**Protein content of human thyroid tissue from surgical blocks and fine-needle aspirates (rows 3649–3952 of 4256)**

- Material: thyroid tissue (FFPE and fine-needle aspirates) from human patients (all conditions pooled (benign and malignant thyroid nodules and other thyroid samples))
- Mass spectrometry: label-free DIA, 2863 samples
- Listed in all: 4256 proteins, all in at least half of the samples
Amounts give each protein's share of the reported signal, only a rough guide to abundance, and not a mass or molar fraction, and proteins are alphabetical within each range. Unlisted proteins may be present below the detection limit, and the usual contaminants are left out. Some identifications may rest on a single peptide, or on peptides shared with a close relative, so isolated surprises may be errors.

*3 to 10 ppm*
symbol	name
ABCD1	ATP-binding cassette sub-family D member 1
ACACA	Acetyl-CoA carboxylase 1
ACP5	Tartrate-resistant acid phosphatase type 5
ADA	Adenosine deaminase
ADPGK	ADP-dependent glucokinase
AKAP13	A-kinase anchor protein 13
AKR1C2	Aldo-keto reductase family 1 member C2
AKT1	RAC-alpha serine/threonine-protein kinase
ALG13	UDP-N-acetylglucosamine transferase subunit ALG13
ANKRD13A	Ankyrin repeat domain-containing protein 13A
ANKRD44	Serine/threonine-protein phosphatase 6 regulatory ankyrin repeat subunit B
APPL2	DCC-interacting protein 13-beta
ARHGAP45	Rho GTPase-activating protein 45
ARMC1	Armadillo repeat-containing protein 1
ARRDC1	Arrestin domain-containing protein 1
ATAD1	Outer mitochondrial transmembrane helix translocase
ATAD3B	ATPase family AAA domain-containing protein 3B
ATG4B	Cysteine protease ATG4B
ATL2	Atlastin-2
ATP2C1	Calcium-transporting ATPase type 2C member 1
ATP9A	Probable phospholipid-transporting ATPase IIA
ATPAF1	ATP synthase mitochondrial F1 complex assembly factor 1
BAG5	BAG family molecular chaperone regulator 5
BIN1	Myc box-dependent-interacting protein 1
BLOC1S5	Biogenesis of lysosome-related organelles complex 1 subunit 5
C1RL	Complement C1r subcomponent-like protein
CANT1	Soluble calcium-activated nucleotidase 1
CAPN7	Calpain-7
CASP3	Caspase-3
CC2D1B	Coiled-coil and C2 domain-containing protein 1B
CCDC51	Mitochondrial potassium channel
CCNK	Cyclin-K
CCNY	Cyclin-Y
CD163	Scavenger receptor cysteine-rich type 1 protein M130
CD276	CD276 antigen
CD34	Hematopoietic progenitor cell antigen CD34
CD81	CD81 antigen
CHCHD6	MICOS complex subunit MIC25
CLASP2	CLIP-associating protein 2
CLPX	ATP-dependent clpX-like chaperone, mitochondrial
CLUH	Clustered mitochondria protein homolog
CNPY3	Protein canopy homolog 3
COG2	Conserved oligomeric Golgi complex subunit 2
COMMD10	COMM domain-containing protein 10
COMMD7	COMM domain-containing protein 7
COMTD1	Catechol O-methyltransferase domain-containing protein 1
COPS7B	COP9 signalosome complex subunit 7b
COQ5	2-methoxy-6-polyprenyl-1,4-benzoquinol methylase, mitochondrial
COQ6	Ubiquinone biosynthesis monooxygenase COQ6, mitochondrial
COX7A2L	Cytochrome c oxidase subunit 7A2-like, mitochondrial
CPM	Carboxypeptidase M
CRBN	Protein cereblon
CRELD1	Protein disulfide isomerase CRELD1
CROT	Peroxisomal carnitine O-octanoyltransferase
CSTF2T	Cleavage stimulation factor subunit 2 tau variant
CTDSP1	Carboxy-terminal domain RNA polymerase II polypeptide A small phosphatase 1
CTPS1	CTP synthase 1
CXXC1	CXXC-type zinc finger protein 1
CYB561D2	Transmembrane reductase CYB561D2
CYFIP2	Cytoplasmic FMR1-interacting protein 2
DAB2	Disabled homolog 2
DCLK1	Serine/threonine-protein kinase DCLK1
DCTPP1	dCTP pyrophosphatase 1
DCUN1D1	DCN1-like protein 1
DDX24	ATP-dependent RNA helicase DDX24
DDX47	Probable ATP-dependent RNA helicase DDX47
DDX60	Probable ATP-dependent RNA helicase DDX60
DGKA	Diacylglycerol kinase alpha
DHODH	Dihydroorotate dehydrogenase (quinone), mitochondrial
DHRS11	Dehydrogenase/reductase SDR family member 11
DHTKD1	2-oxoadipate dehydrogenase complex component E1
DHX29	ATP-dependent RNA helicase DHX29
DHX38	Pre-mRNA-splicing factor ATP-dependent RNA helicase PRP16
DIDO1	Death-inducer obliterator 1
DLGAP4	Disks large-associated protein 4
DMAP1	DNA methyltransferase 1-associated protein 1
DNAJC1	DnaJ homolog subfamily C member 1
DNAJC19	Mitochondrial import inner membrane translocase subunit TIM14
DNAJC5	DnaJ homolog subfamily C member 5
DNMT1	DNA (cytosine-5)-methyltransferase 1
DOCK11	Dedicator of cytokinesis protein 11
DOCK2	Dedicator of cytokinesis protein 2
DOCK6	Dedicator of cytokinesis protein 6
DPP9	Dipeptidyl peptidase 9
DYNLT1	Dynein light chain Tctex-type 1
EFL1	Elongation factor-like GTPase 1
EFR3A	Protein EFR3 homolog A
EHBP1L1	EH domain-binding protein 1-like protein 1
ELF1	ETS-related transcription factor Elf-1
ELMO2	Engulfment and cell motility protein 2
ELMO3	Engulfment and cell motility protein 3
ELP2	Elongator complex protein 2
ENGASE	Cytosolic endo-beta-N-acetylglucosaminidase
ERGIC2	Endoplasmic reticulum-Golgi intermediate compartment protein 2
EXD2	Exonuclease 3'-5' domain-containing protein 2
F8A1	40-kDa huntingtin-associated protein
FAM50A	Protein FAM50A
FKBP7	Peptidyl-prolyl cis-trans isomerase FKBP7
FMNL3	Formin-like protein 3
FNBP1L	Formin-binding protein 1-like
FRG1	Protein FRG1
FRMD8	FERM domain-containing protein 8
GALNT1	Polypeptide N-acetylgalactosaminyltransferase 1
GCSH	Glycine cleavage system H protein, mitochondrial
GFM2	Ribosome-releasing factor 2, mitochondrial
GGACT	Gamma-glutamylaminecyclotransferase
GHITM	Growth hormone-inducible transmembrane protein
GID8	Glucose-induced degradation protein 8 homolog
GIGYF2	GRB10-interacting GYF protein 2
GNG2	Guanine nucleotide-binding protein G(I)/G(S)/G(O) subunit gamma-2
GNL3	Guanine nucleotide-binding protein-like 3
GOLGA4	Golgin subfamily A member 4
GOLGA7	Golgin subfamily A member 7
GOLPH3	Golgi phosphoprotein 3
GPX8	Probable glutathione peroxidase 8
GSDME	Gasdermin-E
GUCY1B1	Guanylate cyclase soluble subunit beta-1
HBS1L	HBS1-like protein
HECTD1	E3 ubiquitin-protein ligase HECTD1
HIKESHI	Protein Hikeshi
HLA-DPA1	HLA class II histocompatibility antigen, DP alpha 1 chain
HLA-F	HLA class I histocompatibility antigen, alpha chain F
HMGN5	High mobility group nucleosome-binding domain-containing protein 5
HSPA13	Heat shock 70 kDa protein 13
HVCN1	Voltage-gated hydrogen channel 1
IFI35	Interferon-induced 35 kDa protein
IFIT1	Antiviral innate immune response effector IFIT1
IFT25	Intraflagellar transport protein 25 homolog
IGHV1-2	Immunoglobulin heavy variable 1-2
IGHV3-15	Immunoglobulin heavy variable 3-15
IGHV5-51	Immunoglobulin heavy variable 5-51
IKBKG	NF-kappa-B essential modulator
INTS13	Integrator complex subunit 13
ISG20	Interferon-stimulated gene 20 kDa protein
ISY1	Pre-mRNA-splicing factor ISY1 homolog
ITFG1	T-cell immunomodulatory protein
ITPRIP	Inositol 1,4,5-trisphosphate receptor-interacting protein
JAK1	Tyrosine-protein kinase JAK1
KDM2A	Lysine-specific demethylase 2A
KIAA2013	Uncharacterized protein KIAA2013
L2HGDH	L-2-hydroxyglutarate dehydrogenase, mitochondrial
LACTB2	Endoribonuclease LACTB2
LAMA3	Laminin subunit alpha-3
LCP2	Lymphocyte cytosolic protein 2
LPCAT3	Lysophospholipid acyltransferase 5
LRRC1	Leucine-rich repeat-containing protein 1
LRRC57	Leucine-rich repeat-containing protein 57
LRRFIP2	Leucine-rich repeat flightless-interacting protein 2
LY75	Lymphocyte antigen 75
LYRM7	Complex III assembly factor LYRM7
MAN1A1	Mannosyl-oligosaccharide 1,2-alpha-mannosidase IA
MAN1B1	Endoplasmic reticulum mannosyl-oligosaccharide 1,2-alpha-mannosidase
MAN1C1	Mannosyl-oligosaccharide 1,2-alpha-mannosidase IC
MAPRE2	Microtubule-associated protein RP/EB family member 2
MCAT	Malonyl-CoA-acyl carrier protein transacylase, mitochondrial
MCM2	DNA replication licensing factor MCM2
MCM6	DNA replication licensing factor MCM6
MEPCE	7SK snRNA methylphosphate capping enzyme
METAP2	Methionine aminopeptidase 2
METTL16	RNA N(6)-adenosine-methyltransferase METTL16
MLST8	Target of rapamycin complex subunit LST8
MLYCD	Malonyl-CoA decarboxylase, mitochondrial
MMP9	Matrix metalloproteinase-9
MPDU1	Mannose-P-dolichol utilization defect 1 protein
MRPL28	Large ribosomal subunit protein bL28m
MRPS11	Small ribosomal subunit protein uS11m
MRPS30	Large ribosomal subunit protein mL65
MTHFR	Methylenetetrahydrofolate reductase (NADPH)
MTIF2	Translation initiation factor IF-2, mitochondrial
MTMR1	Phosphatidylinositol-3-phosphate phosphatase MTMR1
MTMR6	Phosphatidylinositol-3,5-bisphosphate 3-phosphatase MTMR6
MTR	Methionine synthase
MVK	Mevalonate kinase
MX2	Interferon-induced GTP-binding protein Mx2
MYBBP1A	Myb-binding protein 1A
MYD88	Myeloid differentiation primary response protein MyD88
MYO9B	Unconventional myosin-IXb
NADSYN1	Glutamine-dependent NAD(+) synthetase
NCOR1	Nuclear receptor corepressor 1
NDUFA1	NADH dehydrogenase [ubiquinone] 1 alpha subcomplex subunit 1
NDUFA8	NADH dehydrogenase [ubiquinone] 1 alpha subcomplex subunit 8
NEBL	Nebulette
NOC2L	Nucleolar complex protein 2 homolog
NOL3	Nucleolar protein 3
NOP16	Nucleolar protein 16
NOSIP	Nitric oxide synthase-interacting protein
NRDC	Nardilysin
NUCKS1	Nuclear ubiquitous casein and cyclin-dependent kinase substrate 1
NUDT4	Diphosphoinositol polyphosphate phosphohydrolase 2
OPLAH	5-oxoprolinase
OTULINL	Inactive ubiquitin thioesterase OTULINL
PAK4	Serine/threonine-protein kinase PAK 4
PALS1	Protein PALS1
PAPSS2	Bifunctional 3'-phosphoadenosine 5'-phosphosulfate synthase 2
PARN	Poly(A)-specific ribonuclease PARN
PARP10	Protein mono-ADP-ribosyltransferase PARP10
PARP14	Protein mono-ADP-ribosyltransferase PARP14
PCDH1	Protocadherin-1
PECR	Peroxisomal trans-2-enoyl-CoA reductase
PGS1	CDP-diacylglycerol--glycerol-3-phosphate 3-phosphatidyltransferase, mitochondrial
PHIP	PH-interacting protein
PHKG2	Phosphorylase b kinase gamma catalytic chain, liver/testis isoform
PHYKPL	5-phosphohydroxy-L-lysine phospho-lyase
PIGT	GPI-anchor transamidase component PIGT
PLCB3	1-phosphatidylinositol 4,5-bisphosphate phosphodiesterase beta-3
PLEKHA7	Pleckstrin homology domain-containing family A member 7
POLR3F	DNA-directed RNA polymerase III subunit RPC6
PPP1R12C	Protein phosphatase 1 regulatory subunit 12C
PPP2R5C	Serine/threonine-protein phosphatase 2A 56 kDa regulatory subunit gamma isoform
PPP3CB	Serine/threonine-protein phosphatase 2B catalytic subunit beta isoform
PPP4R3A	Serine/threonine-protein phosphatase 4 regulatory subunit 3A
PPP6R2	Serine/threonine-protein phosphatase 6 regulatory subunit 2
PRKD2	Serine/threonine-protein kinase D2
PRUNE1	Exopolyphosphatase PRUNE1
PSMG2	Proteasome assembly chaperone 2
PSMG3	Proteasome assembly chaperone 3
PTPN12	Tyrosine-protein phosphatase non-receptor type 12
PTPRE	Receptor-type tyrosine-protein phosphatase epsilon
PTPRJ	Receptor-type tyrosine-protein phosphatase eta
PTRH2	Peptidyl-tRNA hydrolase 2, mitochondrial
PUM1	Pumilio homolog 1
RALGAPA2	Ral GTPase-activating protein subunit alpha-2
RBM5	RNA-binding protein 5
RBSN	Rabenosyn-5
RFC4	Replication factor C subunit 4
RFC5	Replication factor C subunit 5
RFX1	MHC class II regulatory factor RFX1
RNF40	E3 ubiquitin-protein ligase BRE1B
RPL7L1	Ribosomal protein uL30-like
RPS29	Small ribosomal subunit protein uS14
RRAS2	Ras-related protein R-Ras2
RRP9	U3 small nucleolar RNA-interacting protein 2
RRS1	Ribosome biogenesis regulatory protein homolog
RUFY3	Protein RUFY3
SARDH	Sarcosine dehydrogenase, mitochondrial
SCFD2	Sec1 family domain-containing protein 2
SEPTIN5	Septin-5
SERPINB8	Serpin B8
SETMAR	Histone-lysine N-methyltransferase SETMAR
SFXN2	Sideroflexin-2
SMAP	Small acidic protein
SMIM1	Small integral membrane protein 1
SMTN	Smoothelin
SMYD5	Protein-lysine N-trimethyltransferase SMYD5
SNRNP27	U4/U6.U5 small nuclear ribonucleoprotein 27 kDa protein
SPAG7	Sperm-associated antigen 7
SPINT2	Kunitz-type protease inhibitor 2
SRBD1	S1 RNA-binding domain-containing protein 1
ST14	Suppressor of tumorigenicity 14 protein
STAG1	Cohesin subunit SA-1
STK3	Serine/threonine-protein kinase 3
STRN4	Striatin-4
STX16	Syntaxin-16
STX8	Syntaxin-8
SUPT4H1	Transcription elongation factor SPT4
SYMPK	Symplekin
TACO1	Translational activator of cytochrome c oxidase 1
TAPBPL	Tapasin-related protein
TBC1D13	TBC1 domain family member 13
TBC1D22A	TBC1 domain family member 22A
TBC1D24	TBC1 domain family member 24
TBC1D5	TBC1 domain family member 5
TBL3	Transducin beta-like protein 3
TCEAL4	Transcription elongation factor A protein-like 4
TCF25	Ribosome quality control complex subunit TCF25
TEX10	Testis-expressed protein 10
TGFBRAP1	Transforming growth factor-beta receptor-associated protein 1
THBS3	Thrombospondin-3
THEMIS2	Protein THEMIS2
TLE3	Transducin-like enhancer protein 3
TLE5	TLE family member 5
TMED8	Protein TMED8
TMEM214	Transmembrane protein 214
TMEM63A	Mechanosensitive cation channel TMEM63A
TMEM65	Transmembrane protein 65
TMEM68	DGAT1/2-independent enzyme synthesizing storage lipids
TNS3	Tensin-3
TRRAP	Transformation/transcription domain-associated protein
TUBB2B	Tubulin beta-2B chain
TUBB3	Tubulin beta-3 chain
TXN2	Thioredoxin, mitochondrial
UPF2	Regulator of nonsense transcripts 2
USP24	Ubiquitin carboxyl-terminal hydrolase 24
VAMP7	Vesicle-associated membrane protein 7
VPS13A	Intermembrane lipid transfer protein VPS13A
VPS26C	Vacuolar protein sorting-associated protein 26C
VPS8	Vacuolar protein sorting-associated protein 8 homolog
WDR26	WD repeat-containing protein 26
WDR37	WD repeat-containing protein 37
WDR48	WD repeat-containing protein 48
WDR70	WD repeat-containing protein 70
WDR81	WD repeat-containing protein 81
WIPF1	WAS/WASL-interacting protein family member 1
WIPF2	WAS/WASL-interacting protein family member 2
WTAP	Pre-mRNA-splicing regulator WTAP
XAB2	Pre-mRNA-splicing factor SYF1
XIAP	E3 ubiquitin-protein ligase XIAP
YIPF5	Protein YIPF5
ZC3H11A	Zinc finger CCCH domain-containing protein 11A
ZC3H14	Zinc finger CCCH domain-containing protein 14
ZMYND8	MYND-type zinc finger-containing chromatin reader ZMYND8
ZNF22	Zinc finger protein 22
ZPR1	Zinc finger protein ZPR1
ZZEF1	Zinc finger ZZ-type and EF-hand domain-containing protein 1